**UGT73C6 (UDP-glycosyltransferase 73C6) in Arabidopsis thaliana [Q9ZQ95]**

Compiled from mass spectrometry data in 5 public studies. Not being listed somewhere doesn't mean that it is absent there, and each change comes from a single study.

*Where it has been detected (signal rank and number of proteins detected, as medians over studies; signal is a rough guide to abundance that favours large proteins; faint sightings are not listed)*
• seedling: rank 3000 of 5400 (2 studies, 1700 to 4200)

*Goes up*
• ciaf1-1 mutant vs wild type Col-0, in leaves of mature rosette of Arabidopsis thaliana: 2.3-fold (n=2)
• var1-1 mutant vs wild type, under cold stress at 12 °C, in whole Arabidopsis thaliana plants: 4.4-fold (n=3)
• carbon starvation vs control with carbon, in atg7 knockout, in Arabidopsis thaliana plants: 1.9-fold (n=4)
• carbon starvation vs control with carbon, in atg8 nine-gene mutant, in Arabidopsis thaliana plants: 1.7-fold (n=4)